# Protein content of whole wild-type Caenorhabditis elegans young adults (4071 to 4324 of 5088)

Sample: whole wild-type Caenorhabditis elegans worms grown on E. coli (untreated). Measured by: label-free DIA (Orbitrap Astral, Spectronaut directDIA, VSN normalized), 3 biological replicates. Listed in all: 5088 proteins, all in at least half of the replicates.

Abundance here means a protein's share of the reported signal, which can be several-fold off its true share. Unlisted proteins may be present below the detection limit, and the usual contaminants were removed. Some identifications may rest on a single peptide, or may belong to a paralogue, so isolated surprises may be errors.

- spg-20, Inheritance of peroxisomes protein 1 | 15 ppm
- par-3, Partitioning defective protein 3 | 15 ppm
- C12D12.1, IgGFc_binding domain-containing protein | 15 ppm
- pgp-2, p-GlycoProtein related | 15 ppm
- F19C6.2, Uncharacterized protein F19C6.2 | 15 ppm
- vps-33.1, Vacuolar protein sorting-associated protein 33A | 15 ppm
- frm-4, FERM domain-containing protein | 15 ppm
- CELE_H28G03.2, WW domain-binding protein 11 | 15 ppm
- dph-6, Diphthine--ammonia ligase | 15 ppm
- CELE_F22G12.4, ANK_REP_REGION domain-containing protein | 15 ppm
- ubr-1, E3 ubiquitin-protein ligase ubr-1 | 15 ppm
- clec-223, C-type lectin domain-containing protein | 15 ppm
- noa-1, G domain-containing protein | 15 ppm
- pnk-1, Pantothenate kinase | 15 ppm
- cah-5, Putative carbonic anhydrase 5 | 15 ppm
- ddl-3, TPR_REGION domain-containing protein | 15 ppm
- pcyt-2.2, ethanolamine-phosphate cytidylyltransferase | 15 ppm, found in 2 of 3
- ver-3, Tyrosine-protein kinase receptor ver-3 | 15 ppm
- rbm-28, RRM domain-containing protein | 15 ppm
- ubc-12, NEDD8-conjugating enzyme ubc-12 | 15 ppm
- CELE_Y48A5A.3, Ubiquinol-cytochrome-c reductase complex assembly factor 2 | 15 ppm
- CELE_R03G8.6, Aminopeptidase | 15 ppm
- spe-48, UBA domain-containing protein | 15 ppm
- qns-1, Glutamine-dependent NAD(+) synthetase | 15 ppm
- mek-1, Dual specificity mitogen-activated protein kinase kinase mek-1 | 15 ppm
- ego-1, RNA-directed RNA polymerase | 15 ppm
- faah-3, Amidase domain-containing protein | 15 ppm
- CELE_D1005.2, UTP--glucose-1-phosphate uridylyltransferase | 15 ppm
- CELE_Y55F3AM.9, Ubiquitin carboxyl-terminal hydrolase | 15 ppm
- trpp-8, Trafficking protein particle complex subunit 8 | 15 ppm
- CELE_Y69A2AR.1, Brix domain-containing protein | 15 ppm
- nse-4, Non-structural maintenance of chromosomes element 4 | 15 ppm
- egl-18, Putative transcription factor egl-18 | 15 ppm
- CELE_F33G12.3, DUF1308 domain-containing protein | 15 ppm
- rle-1, Regulation of longevity by E3 ubiquitin-protein ligase | 15 ppm
- CELE_Y50D7A.10, ADF-H domain-containing protein | 15 ppm
- CELE_Y56A3A.31, SOSS complex subunit A homolog | 15 ppm
- herd-1, Helicase sen1 | 15 ppm
- mrpl-35, Large ribosomal subunit protein bL35m | 15 ppm, found in 2 of 3
- CELE_F43G9.4, PWWP domain-containing protein | 15 ppm
- him-10, Kinetochore protein Nuf2 homolog | 15 ppm
- CELE_K11H12.8, Growth hormone-inducible transmembrane protein | 15 ppm
- bmy-1, Boca/MESD chaperone for YWTD beta-propeller-EGF | 15 ppm
- C49A9.5, Uncharacterized protein | 15 ppm
- sacy-1, RNA helicase | 15 ppm
- dhcr-24, Delta(24)-sterol reductase homolog dhcr-24 | 15 ppm
- CELE_ZK1248.11, E3 SUMO-protein ligase NSE2 | 15 ppm
- apc-2, Anaphase-promoting complex subunit 2 | 15 ppm
- snx-17, Sorting nexin-17 homolog | 15 ppm, found in 2 of 3
- C39H7.4, MARVEL domain-containing protein | 15 ppm
- dxbp-1, DNA/RNA-binding protein Kin17 WH-like domain-containing protein | 15 ppm
- B0361.3, Uncharacterized protein B0361.3 | 15 ppm
- CELE_H06I04.6, CX domain-containing protein | 15 ppm
- tmd-2, Tropomodulin | 15 ppm
- exoc-8, Exocyst component Exo84 C-terminal domain-containing protein | 15 ppm
- fkb-7, peptidylprolyl isomerase | 15 ppm
- unc-25, Glutamate decarboxylase 1 | 15 ppm
- mtq-2, Methyltransferase small domain-containing protein | 15 ppm
- cpt-5, Choline/carnitine acyltransferase domain-containing protein | 15 ppm
- efr-3, Protein EFR3 homolog | 15 ppm
- CELE_F31D4.2, Sugar phosphate phosphatase | 15 ppm
- set-14, SET domain-containing protein 14 | 15 ppm
- usp-50, ubiquitinyl hydrolase 1 | 15 ppm
- pqn-83, CX domain-containing protein | 15 ppm
- ctr-9, RNA polymerase-associated protein CTR9 | 15 ppm
- nsun-4, 5-cytosine rRNA methyltransferase nsun-4 | 15 ppm
- nep-2, Neprilysin-2 | 15 ppm, found in 2 of 3
- hum-8, Myosin motor domain-containing protein | 14 ppm
- CELE_Y53F4B.23, Neuropeptide-Like Protein | 14 ppm
- oac-59, Acyl_transf_3 domain-containing protein | 14 ppm, found in 2 of 3
- CELE_ZK524.4, Protein kinase domain-containing protein | 14 ppm
- dnj-1, DnaJ homolog subfamily B member 1 | 14 ppm
- CELE_Y54G11A.4, Tetratricopeptide repeat protein 38 | 14 ppm
- CELE_Y57G11C.33, Ras modification protein ERF4 | 14 ppm
- F37A4.2, Uncharacterized protein F37A4.2 | 14 ppm
- psr-1, Bifunctional arginine demethylase and lysyl-hydroxylase psr-1 | 14 ppm
- mlt-11, Papilin | 14 ppm
- CELE_Y37D8A.25, PH domain-containing protein | 14 ppm
- CELE_K09G1.1, MARVEL domain-containing protein | 14 ppm
- CELE_F33C8.4, KIF-binding protein | 14 ppm
- CELE_Y54F10AR.2, Mitochondrial genome maintenance exonuclease 1 | 14 ppm
- arle-14, ARF7 effector protein C-terminal domain-containing protein | 14 ppm
- lpr-5, LiPocalin-Related protein | 14 ppm
- vps-11, Vacuolar protein sorting-associated protein 11 homolog | 14 ppm
- CELE_Y53G8AR.8, Mitochondrial ATP synthase regulatory component factor B | 14 ppm
- CELE_Y41D4B.6, Secreted protein | 14 ppm
- CELE_Y92H12BL.7, Rho-GAP domain-containing protein | 14 ppm
- CELE_T04A11.2, Phenazine biosynthesis-like domain-containing protein | 14 ppm
- vha-7, V-type proton ATPase 116 kDa subunit a 4 | 14 ppm
- hpo-11, Protein kinase domain-containing protein | 14 ppm
- CELE_Y51F10.11, Defect at low temperature protein 1 | 14 ppm
- nit-1, CN hydrolase domain-containing protein | 14 ppm
- amx-2, monoamine oxidase | 14 ppm
- pho-1, Intestinal acid phosphatase | 14 ppm
- cest-4, Carboxylesterase type B domain-containing protein | 14 ppm
- C49F8.3, Domain of unknown function DB domain-containing protein | 14 ppm
- C02C2.6, TIP41-like protein | 14 ppm
- cyk-3, Ubiquitin carboxyl-terminal hydrolase cyk-3 | 14 ppm
- CELE_Y82E9BR.22, ATP synthase subunit epsilon | 14 ppm
- CELE_M01F1.4, Transmembrane protein 245 | 14 ppm
- sth-1, Novel protein | 14 ppm
- soc-2, Leucine-rich repeat protein soc-2 | 14 ppm
- CELE_F07A11.4, ubiquitinyl hydrolase 1 | 14 ppm
- rpb-3, DNA-directed RNA polymerase RpoA/D/Rpb3-type domain-containing protein | 14 ppm
- C17G1.2, Uncharacterized protein | 14 ppm, found in 2 of 3
- C24H11.5, Gem-associated protein 7 | 14 ppm
- asps-1, TUG ubiquitin-like domain-containing protein | 14 ppm
- CELE_F40F4.7, N-terminal methionine N(alpha)-acetyltransferase NatE | 14 ppm
- gst-35, Glutathione transferase | 14 ppm
- CELE_ZK1193.2, VWFA domain-containing protein | 14 ppm
- pkc-2, Protein kinase C-like 2 | 14 ppm
- mca-1, Plasma membrane calcium-transporting ATPase mca-1 | 14 ppm
- F52C9.3, Uncharacterized protein F52C9.3 | 14 ppm
- sptl-3, Serine palmitoyltransferase 3 | 14 ppm
- srlf-34, SXP/RAL-2 family protein Ani s 5-like cation-binding domain-containing protein | 14 ppm
- pid-1, Protein pid-1 | 14 ppm
- sfxn-5, Sideroflexin-5 | 14 ppm
- CELE_W06B4.2, N-acetyl-D-glucosamine kinase | 14 ppm
- rtfo-1, RNA polymerase-associated protein RTF1 homolog | 14 ppm
- agl-1, Glycogen debranching enzyme | 14 ppm
- CELE_T26A5.8, DNA polymerase epsilon subunit 3 | 14 ppm
- C50D2.7, Probable ADP-dependent glucokinase | 14 ppm
- dscc-1, Sister chromatid cohesion protein DCC1 | 14 ppm
- metl-17, Methyltransferase-like protein 17, mitochondrial | 14 ppm
- knl-2, Kinetochore null protein 2 | 14 ppm
- mpk-1, Mitogen-activated protein kinase mpk-1 | 14 ppm
- kbp-1, KNL (Kinetochore null) Binding Protein | 14 ppm
- C53A3.4, YDG domain-containing protein | 14 ppm
- CELE_F36A2.3, Malate dehydrogenase | 14 ppm
- ubh-2, Ubiquitin carboxyl-terminal hydrolase | 14 ppm
- D1044.1, Uncharacterized kinase-like protein D1044.1 | 14 ppm
- lin-9, Protein lin-9 | 14 ppm
- trxr-2, Probable glutathione reductase 2 | 14 ppm
- pars-2, proline--tRNA ligase | 14 ppm
- mms-19, MMS19 nucleotide excision repair protein | 14 ppm
- CELE_F09E5.11, Transmembrane protein 199 | 14 ppm
- grp-1, GTP exchange factor for ARFs 1 | 14 ppm
- CELE_F35G2.1, Sulfhydryl oxidase | 14 ppm
- sas-6, Spindle assembly abnormal protein 6 | 14 ppm
- CELE_F43H9.4, Glycine N-acyltransferase-like protein | 14 ppm
- cid-1, RNA uridylyltransferase | 14 ppm
- vps-45, Vacuolar protein sorting-associated protein 45 | 14 ppm
- cisd-3.1, Iron-binding zinc finger CDGSH type domain-containing protein | 14 ppm
- sgk-1, Serine/threonine-protein kinase sgk-1 | 14 ppm
- yop-1, Receptor expression-enhancing protein | 14 ppm
- CELE_T04C9.1, Rho GTPase-activating protein 26 | 14 ppm
- sec-12, WD_REPEATS_REGION domain-containing protein | 14 ppm
- C05C8.7, mannose-6-phosphate isomerase | 14 ppm
- CELE_T21C9.6, Phosphoenolpyruvate synthase | 14 ppm
- fut-8, Alpha-(1,6)-fucosyltransferase | 14 ppm, found in 2 of 3
- catp-1, Cation transporting ATPase | 14 ppm
- let-611, DNA-directed RNA polymerase III subunit RPC3 | 14 ppm
- cogc-6, Conserved oligomeric Golgi complex subunit 6 | 14 ppm
- syx-17, t-SNARE coiled-coil homology domain-containing protein | 14 ppm
- F26A3.7, Uncharacterized protein F26A3.7 | 14 ppm
- CELE_D1086.11, DUF19 domain-containing protein | 14 ppm
- sld-5, DNA replication complex GINS protein SLD5 | 14 ppm
- tsp-8, Tetraspanin | 14 ppm
- dhs-15, DeHydrogenases, Short chain | 14 ppm
- CELE_K03B4.2, HUN domain-containing protein | 14 ppm
- CELE_F25H9.6, Flavoprotein domain-containing protein | 14 ppm
- orc-2, Origin recognition complex subunit 2 | 14 ppm
- CELE_F55G11.2, CUB-like domain-containing protein | 14 ppm
- C05D11.5, Putative hydroxypyruvate isomerase | 14 ppm
- lin-7, Protein lin-7 homolog | 14 ppm
- dpf-2, Dipeptidyl peptidase family member 2 | 14 ppm
- ina-1, Integrin alpha ina-1 | 14 ppm
- CELE_F33H1.4, C2H2-type domain-containing protein | 14 ppm
- pcaf-1, Histone acetyltransferase GCN5 | 14 ppm
- cox-16, Cytochrome c oxidase assembly protein COX16 homolog, mitochondrial | 14 ppm
- CELE_F33E2.6, DUF3707 domain-containing protein | 14 ppm, found in 2 of 3
- tram-1, Translocating chain-associated membrane protein | 14 ppm
- pqn-31, Prion-like-(Q/N-rich)-domain-bearing protein | 14 ppm
- crn-3, Exosome complex component 10 homolog | 14 ppm
- gcc-2, GRIP and coiled-coil domain-containing protein 2 | 14 ppm
- R74.7, Putative tRNA (cytidine(32)/guanosine(34)-2'-O)-methyltransferase | 13 ppm, found in 2 of 3
- CELE_Y105C5A.8, DUF19 domain-containing protein | 13 ppm
- mrps-12, Small ribosomal subunit protein uS12m | 13 ppm
- CELE_Y48G1C.8, OTU domain-containing protein | 13 ppm
- pcp-2, Peptidase S28 | 13 ppm
- hex-2, beta-N-acetylhexosaminidase | 13 ppm
- rpap-3, RNA polymerase II-associated protein 3 | 13 ppm
- CELE_Y34D9A.7, PSP proline-rich domain-containing protein | 13 ppm
- ufl-1, E3 UFM1-protein ligase 1 homolog | 13 ppm
- kcmf-1, E3 ubiquitin-protein ligase kcmf-1 | 13 ppm
- hpo-35, PB1 domain-containing protein | 13 ppm
- zyg-8, Serine/threonine-protein kinase zyg-8 | 13 ppm
- dod-23, Downstream Of DAF-16 (Regulated by DAF-16) | 13 ppm
- CELE_Y55F3AM.5, SPIN90/Ldb17 leucine-rich domain-containing protein | 13 ppm
- tsr-1, Xpo1 domain-containing protein | 13 ppm
- CELE_ZC8.6, Phosphatidylinositol 4-kinase type 2 | 13 ppm
- cyld-1, ubiquitinyl hydrolase 1 | 13 ppm
- lpr-6, LiPocalin-Related protein | 13 ppm
- mlc-6, EF-hand domain-containing protein | 13 ppm
- spp-11, Saposin-like protein 11 | 13 ppm
- glo-2, Biogenesis of lysosome-related organelles complex 1 subunit 6 | 13 ppm
- CELE_K04F10.3, Endoplasmic reticulum-like protein | 13 ppm
- mdt-11, Mediator of RNA polymerase II transcription subunit 11 | 13 ppm
- pot-2, Protection of telomeres homolog 2 | 13 ppm, found in 2 of 3
- xpb-1, General transcription and DNA repair factor IIH helicase/translocase subunit XPB | 13 ppm
- mif-4, Macrophage migration inhibitory factor | 13 ppm, found in 2 of 3
- C14B1.3, F-box domain-containing protein | 13 ppm
- haf-6, ATP-binding cassette sub-family B member 8, mitochondrial | 13 ppm
- gbh-1, Probable gamma-butyrobetaine dioxygenase | 13 ppm
- epg-2, Ectopic P granules protein 2 | 13 ppm
- mnp-1, Matrix non-peptidase homolog 1 | 13 ppm
- let-363, Target of rapamycin homolog | 13 ppm
- rpb-4, RNA polymerase Rpb4/RPC9 core domain-containing protein | 13 ppm
- del-6, Amiloride-sensitive sodium channel | 13 ppm
- sec-16A.1, Protein transport protein sec-16A.1 | 13 ppm
- coel-1, Tubulin-specific chaperone cofactor E-like protein | 13 ppm
- CELE_R10E4.1, BTB domain-containing protein | 13 ppm
- spr-5, Lysine-specific histone demethylase 1 | 13 ppm
- nath-10, RNA cytidine acetyltransferase | 13 ppm
- F37A4.1, Uncharacterized protein F37A4.1 | 13 ppm
- ints-2, INTegrator complex Subunit homolog | 13 ppm
- ddo-1, D-aspartate oxidase 1 | 13 ppm
- vps-16, Vacuolar protein sorting-associated protein 16 homolog | 13 ppm
- mip-1, HTH OST-type domain-containing protein | 13 ppm
- pes-7, Calponin-homology (CH) domain-containing protein | 13 ppm
- B0001.2, Uncharacterized protein | 13 ppm
- C05D9.3, Uncharacterized integrin beta-like protein C05D9.3 | 13 ppm
- trpp-3, Trafficking protein particle complex subunit 3 homolog | 13 ppm
- mbd-2, Methyl-CpG binding protein 2/3 C-terminal domain-containing protein | 13 ppm
- catp-8, Probable manganese-transporting ATPase catp-8 | 13 ppm
- CELE_T13H5.8, Lipid scramblase CLPTM1L | 13 ppm
- CELE_F02E9.1, Protein yippee-like | 13 ppm
- pwp-1, WD_REPEATS_REGION domain-containing protein | 13 ppm
- uncp-18, Syntaxin-binding protein 1 | 13 ppm, found in 2 of 3
- aho-3, Alpha/beta hydrolase domain-containing protein aho-3 | 13 ppm
- R08D7.5, Uncharacterized calcium-binding protein R08D7.5 | 13 ppm
- emb-30, Abnormal embryogenesis protein 30 | 13 ppm
- saeg-2, Suppressor of activated egl-4 protein 2 | 13 ppm
- ptr-24, SSD domain-containing protein | 13 ppm
- ppm-1.d, PPM-type phosphatase domain-containing protein | 13 ppm
- metl-1, tRNA (guanine-N(7)-)-methyltransferase | 13 ppm
- CELE_F54E4.3, DUF19 domain-containing protein | 13 ppm, found in 2 of 3
- epc-1, Enhancer of polycomb-like protein | 13 ppm
- CELE_Y52B11A.10, MI domain-containing protein | 13 ppm
- CELE_R04F11.5, Mitochondrial import inner membrane translocase subunit Tim29 | 13 ppm
- vps-18, Vacuolar protein sorting-associated protein 18 homolog | 13 ppm
- C30F12.5, AbLIM_anchor domain-containing protein | 13 ppm
- bgal-1, Beta-galactosidase | 13 ppm
- stip-1, Septin and tuftelin-interacting protein 1 homolog | 13 ppm
- evl-14, Cnd1 domain-containing protein | 13 ppm
- CELE_T26C5.3, Acetyl-coenzyme A transporter 1 | 13 ppm
- CELE_R02F2.7, Myb-binding protein 1A-like protein | 13 ppm
- CELE_Y50D4C.3, Survival of motor neuron-related-splicing factor 30 | 13 ppm
- CELE_T20F7.1, C2H2-type domain-containing protein | 13 ppm
- CELE_Y17G9B.5, Evolutionarily conserved signaling intermediate in Toll pathway, mitochondrial | 13 ppm
- urb-1, Nucleolar pre-ribosomal-associated protein 1 C-terminal domain-containing protein | 13 ppm
- ensa-1, mRNA stability protein | 13 ppm
- CELE_Y51A2D.13, PLD phosphodiesterase domain-containing protein | 13 ppm
- dph-7, methylated diphthine methylhydrolase | 13 ppm